# Penicillin-binding protein with a N-terminal TonB-box (CD630_11480) in Clostridioides difficile

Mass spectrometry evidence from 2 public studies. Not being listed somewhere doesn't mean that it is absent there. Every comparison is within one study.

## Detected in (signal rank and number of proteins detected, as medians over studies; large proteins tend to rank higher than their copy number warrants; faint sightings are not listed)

* cultured cells [#940 of 1700 (2 studies, 820 to 1100)]
* cultured cells (Clostridioides difficile with Agathobacter rectalis) [#1000 of 1700 (1 study)]

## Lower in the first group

* co-culture with Agathobacter rectalis vs mono-culture — Clostridioides difficile 630 grown anaerobically in mGAM medium — 1.6× (n=4)